## Cebpe (CCAAT/enhancer-binding protein epsilon) in Mus musculus [Q6PZD9]

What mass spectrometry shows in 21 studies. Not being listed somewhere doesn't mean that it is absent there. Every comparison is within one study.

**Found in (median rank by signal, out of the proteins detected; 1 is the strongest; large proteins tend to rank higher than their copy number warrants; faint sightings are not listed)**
- bone marrow neutrophils — #1300 of 4000 (3 studies, 800 to 1800)
- Hoxb8-derived neutrophils — #1300 of 3900 (1 study)
- pelvis — #2000 of 6100 (1 study)
- femur — #2100 of 6200 (1 study)
- blood progenitor cells — #2400 of 8300 (1 study)
- lineage-negative bone marrow cells — #1700 of 4000 (1 study)
- forearm bone — #2200 of 6400 (1 study)
- bone marrow — #2000 of 4400 (4 studies, 1400 to 4200)
- J774A.1 cells — #2700 of 5900 (1 study)
- Hoxb8 progenitor cells — #2600 of 4800 (1 study)
- AML cells — #2900 of 5600 (1 study)
- calvaria — #2700 of 4600 (1 study)
- leukemia stem cells — #3200 of 6100 (2 studies, 900 to 5500)
- blood myeloid cells — #3500 of 6000 (1 study)
- BMA3.1A7 cells — #3600 of 5500 (1 study)
- BV-2 cells — #5300 of 8100 (1 study)

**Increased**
- mouse Ba/F3 cells expressing FLT3-ITD with the insertion in the juxtamembrane domain | quizartinib (24 h) vs untreated | 1.8-fold (n=4)
- mouse Ba/F3 cells expressing FLT3-ITD with the insertion in the tyrosine kinase domain | quizartinib (24 h) vs untreated | 2.2-fold (n=4)
- neutrophils differentiated from mouse Hoxb8 cells for 4 days vs mouse Hoxb8 cell-derived progenitors, before differentiation | day 4 neutrophils vs day 0 progenitors, control cells | 3.2-fold (n=3)

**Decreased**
- FACS-sorted blood progenitor cells from mice | GATA-2 -77 enhancer mutant vs wild type | 7.4-fold (n=3)
- membrane fraction of bone marrow cells from INR leukemic mice cultured ex vivo | methyl beta-cyclodextrin (24 h) vs vehicle | 3.3-fold (n=3)
- leukemia stem cell-enriched GFP+Kit+ bone marrow cells from mice transplanted with LSK cells transduced with an oncogene | AML1-ETO-driven vs MLL-AF9-driven leukemia | 5.1-fold (n=4)
- spleen of C57BL/6J mice | 4 weeks vs 1 week of age | 6.1-fold (n=10)

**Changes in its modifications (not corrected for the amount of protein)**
- S181 phosphorylation (Q6PZD9): mouse Ba/F3 pro-B cells expressing JAK2 | JAK2 V617F vs wild-type JAK2, both untreated | 3.5-fold lower (n=4)
- S181 phosphorylation (Q6PZD9): mouse Ba/F3 pro-B cells expressing JAK2 | ruxolitinib and EPO vs EPO alone, wild-type JAK2 | 1.5-fold lower (n=4)
- S181 phosphorylation (Q6PZD9): mouse Ba/F3 pro-B cells expressing JAK2 V617F | Ybx1 shRNA knockdown vs non-targeting shRNA | 1.7-fold lower (n=4)
- S188 phosphorylation (Q6PZD9): mouse Ba/F3 pro-B cells expressing JAK2 | JAK2 V617F vs wild-type JAK2, both untreated | 6-fold lower (n=4)
- S188 phosphorylation (Q6PZD9): mouse Ba/F3 pro-B cells expressing JAK2 | EPO vs untreated, wild-type JAK2 | 3.6-fold lower (n=4)
- S188 phosphorylation (Q6PZD9): mouse Ba/F3 pro-B cells expressing JAK2 V617F | Ybx1 shRNA knockdown vs non-targeting shRNA | 2.3-fold lower (n=4)
- S188 phosphorylation (Q6PZD9): mouse Ba/F3 cells expressing FLT3-ITD with the insertion in the juxtamembrane domain | quizartinib (24 h) vs untreated | 2.2-fold higher (n=4)